ldhba L-lactate dehydrogenase B-A chain in Danio rerio

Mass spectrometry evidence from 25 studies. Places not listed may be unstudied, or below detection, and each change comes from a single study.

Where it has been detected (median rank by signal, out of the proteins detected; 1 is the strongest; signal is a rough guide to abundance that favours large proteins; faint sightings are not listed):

- atrium	rank 24 of 5300 (1 study)
- ventricle	rank 24 of 5000 (1 study)
- retina	rank 14 of 1300 (1 study)
- brain	rank 19 of 800 (1 study)
- gut	rank 19 of 480 (1 study)
- heart atrium	rank 25 of 830 (1 study)
- heart	rank 33 of 1200 (1 study)
- heart ventricle	rank 27 of 440 (1 study)
- larva	rank 47 of 1300 (3 studies, 38 to 160)
- PAC2 cells	rank 110 of 6400 (1 study)
- telencephalon	rank 39 of 700 (1 study)
- eye	rank 62 of 1700 (2 studies, 60 to 65)
- tectum and habenula	rank 44 of 720 (1 study)
- endothelial cells	rank 74 of 2000 (1 study)
- embryo	rank 110 of 3800 (3 studies, 60 to 220)
- sperm	rank 170 of 4700 (1 study)
- larval trunk	rank 200 of 5700 (1 study)
- medulla oblongata	rank 84 of 580 (1 study)
- liver	rank 190 of 3000 (2 studies, 39 to 340)
- testis	rank 150 of 1100 (1 study)

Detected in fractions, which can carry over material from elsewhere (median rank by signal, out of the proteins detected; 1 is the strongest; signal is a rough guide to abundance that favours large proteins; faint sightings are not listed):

- brain, myelin	rank 51 of 480 (1 study)
- lens, cortex	rank 100 of 1600 (1 study)
- retina photoreceptors, outer segments	rank 81 of 1000 (1 study)
- lens, nucleus	rank 120 of 1500 (1 study)
- heart ventricle, half-decellularized extracellular matrix	rank 67 of 370 (1 study)
- heart ventricle, decellularized extracellular matrix	rank 74 of 360 (1 study)
- skeletal muscle, mitochondria	rank 220 of 1100 (1 study)

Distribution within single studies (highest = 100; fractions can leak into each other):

- fractions of heart ventricle: whole 100, half-decellularized extracellular matrix 33, decellularized extracellular matrix 30